Title: Slc39a11, Zinc transporter ZIP11 in Mus musculus

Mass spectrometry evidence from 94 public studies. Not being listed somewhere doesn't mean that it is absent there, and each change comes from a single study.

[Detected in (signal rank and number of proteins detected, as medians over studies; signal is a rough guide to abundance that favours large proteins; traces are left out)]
  subcutaneous white adipose tissue; #140 of 6100 (1 study)
  gonadal adipose tissue; #270 of 6400 (1 study)
  large intestine; #1400 of 7300 (1 study)
  Paneth cells (Mus musculus with Salmonella enterica); #1300 of 4600 (1 study)
  pancreas; #1700 of 7000 (3 studies, 1300 to 2700)
  Paneth cells; #1400 of 4600 (1 study)
  intestinal epithelial cells; #2100 of 7300 (1 study)
  stomach; #2200 of 7700 (3 studies, 2000 to 4400)
  fetal liver HSPCs; #1600 of 3800 (1 study)
  bone marrow; #2200 of 7600 (2 studies, 790 to 3700)
  bone marrow neutrophils; #1800 of 4100 (2 studies, 1500 to 2100)
  small intestine epithelium; #2100 of 4200 (2 studies, 1600 to 2500)
  gonadal white adipocytes; #2900 of 7600 (1 study)
  nucleus pulposus; #2200 of 4300 (1 study)
  gastric epithelial cells; #2300 of 4400 (1 study)
  colon epithelial cells; #2500 of 4700 (5 studies, 1800 to 4500)
  small intestine; #2600 of 5200 (1 study)
  lung neutrophils; #2400 of 4200 (1 study)
  naive CD4+ T cells; #2400 of 3800 (1 study)
  sublingual gland; #2400 of 3900 (1 study)
  proximal colon; #3000 of 5900 (1 study)
  colon epithelium (Mus musculus with Citrobacter rodentium); #3100 of 6300 (1 study)
  intestine; #3600 of 7800 (2 studies, 2900 to 4300)
  kidney; #3500 of 7000 (4 studies, 840 to 5600)
  hippocampal neurons; #3600 of 7300 (2 studies, 3100 to 4000)
  colon; #3800 of 8200 (4 studies, 3300 to 5100)
  cultured microglia; #3600 of 7000 (1 study)
  Neuro-2a cells; #3700 of 7200 (2 studies, 3400 to 3900)
  testis; #4100 of 8400 (1 study)
  spleen; #3800 of 7400 (2 studies, 2200 to 5500)
  liver; #3400 of 5800 (16 studies, middle half 3200 to 3700)
  bone marrow-derived macrophages; #3600 of 6300 (5 studies, 2800 to 5100)
  NIH-3T3 cells; #3700 of 6800 (1 study)
  IMG microglial cells; #4000 of 7800 (2 studies, 4000 to 4100)
  intestinal organoids; #3300 of 5300 (2 studies, 3000 to 3600)
  BMA3.1A7 cells; #3400 of 5500 (1 study)
  MH22a cells; #3600 of 6300 (1 study)
  RAW264.7 cells; #3500 of 5700 (2 studies, 3200 to 3800)
  cortical neurons; #4300 of 8600 (1 study)
  BV-2 cells; #4200 of 8100 (1 study)
  distal colon; #3700 of 6000 (1 study)
  bEnd.3 cells; #3600 of 5600 (1 study)
  immortalized bone marrow-derived macrophages; #3900 of 6300 (1 study)
  brain; #4300 of 7400 (3 studies, 3900 to 6100)
  spinal cord macrophages; #4800 of 8400 (1 study)
  primary neurons; #5000 of 9200 (1 study)
  hippocampus; #4800 of 7900 (2 studies, 4200 to 5500)
  embryonic fibroblasts; #5100 of 8500 (4 studies, 4400 to 5300)
  hematopoietic progenitor cells; #4500 of 6600 (1 study)
  CD8+ T cells; #4900 of 7400 (2 studies, 4600 to 5100)
  fibroblasts; #5100 of 7900 (1 study)
  microglia; #5000 of 7400 (3 studies, 4200 to 6400)
  visceral adipose tissue; #5700 of 8700 (1 study)
  subcutaneous adipose tissue; #5700 of 8700 (1 study)

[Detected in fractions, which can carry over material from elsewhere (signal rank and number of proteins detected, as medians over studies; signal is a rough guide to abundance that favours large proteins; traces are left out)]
  bone marrow, membranes; #2200 of 8500 (1 study)

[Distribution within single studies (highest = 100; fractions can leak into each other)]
  subcutaneous white adipose tissue 100, gonadal adipose tissue 55, heart 33, lung 29, down to brain 2

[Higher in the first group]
  CD3/CD28 activation for 48 h vs non-stimulated, empty vector — primary CD4+ T cells from mice transduced with an empty vector — 1.6× (n=4)
  wild-type C. rodentium-attached cells (6 dpi) vs uninfected — EpCAM+ colonic epithelial cells sorted from distal colon of C57BL/6 mice — 1.6× (n=3)
  CRM12 C. rodentium-attached cells (6 dpi) vs uninfected — EpCAM+ colonic epithelial cells sorted from distal colon of C57BL/6 mice — 1.6× (n=3)
  Usp30 knockout vs wild type, both restimulated with anti-CD3 for 4.5 h — in vitro activated cytotoxic T lymphocytes from mouse, maintained in IL-2 — 1.9× (n=4)
  Usp30 knockout vs wild type, both restimulated with anti-CD3 for 4.5 h plus cycloheximide — in vitro activated cytotoxic T lymphocytes from mouse, maintained in IL-2 — 1.6× (n=4)
  Elp3 knockout vs control, both DMSO — mouse EPP2 pancreatic cancer cells with doxycycline-induced Cas9 — 1.6× (n=5)
  Ctu1 knockout vs control, both with 50 nM rapamycin — mouse EPP2 pancreatic cancer cells with doxycycline-induced Cas9 — 1.8× (n=5)
  Elp3 knockout vs control, both with 50 nM rapamycin — mouse EPP2 pancreatic cancer cells with doxycycline-induced Cas9 — 2× (n=5)
  Slc6a6 (TauT) knockout vs wild type — Lin-negative leukemia stem cells sorted from spleens of leukemic mice — 1.6× (n=5)
  NPLC0393 vs no NPLC0393, both with CCl4 — liver of male C57BL/6 mice — 1.5× (n=3)
  hepatocyte Tsc1 knockout with RagA GTP vs wild type — livers of adult female mice after 24 h fasting — 1.7× (n=4)
  hepatocyte-specific Atg7 knockout vs control — cytoplasmic fraction of livers from 3-month-old C57BL/6 mice — 2.2×
  hepatocyte Atg7 knockout with p62 S351A vs control — cytoplasmic fraction of livers from 3-month-old C57BL/6 mice — 2.3×
  hepatocyte Atg7 knockout with p62 T352A vs control — cytoplasmic fraction of livers from 3-month-old C57BL/6 mice — 1.9×
  bleomycin-induced fibrosis at day 28 vs healthy day 0 — lung tissue of mice — 1.8× (n=4)
  zygotene vs leptotene spermatocytes — sorted male germ cells from mouse testis — quantified only in Zygotene (n=3)

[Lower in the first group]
  Myc knockout vs control — splenic follicular B cells from mice, sorted and activated in culture with anti-IgM and IL-4 for 24 h — quantified only in Control (n=3)
  AML1-ETO-driven vs MLL-AF9-driven leukemia — leukemia stem cell-enriched GFP+Kit+ bone marrow cells from mice transplanted with LSK cells transduced with an oncogene — 3.6× (n=4)

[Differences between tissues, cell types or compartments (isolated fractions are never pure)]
  Lgr5-high cells vs Lgr5-low cells — Mus musculus — 1.6× lower (n=12)
  nucleus vs whole cell input — mouse neural stem cells — 1.6× higher (n=4)